**Ixodes ricinus Putative uridine phosphorylase (V5GYM2)**

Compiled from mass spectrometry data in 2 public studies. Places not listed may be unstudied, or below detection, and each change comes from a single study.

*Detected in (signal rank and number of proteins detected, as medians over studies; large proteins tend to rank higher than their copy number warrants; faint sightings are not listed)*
  midgut — #550 of 800 (1 study)

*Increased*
  midgut of adult female Ixodes ricinus ticks | 3 days of feeding vs unfed | quantified only in 3 days fed (n=3)
  midgut of adult female Ixodes ricinus ticks | 5 days of feeding vs unfed | quantified only in 5 days fed (n=3)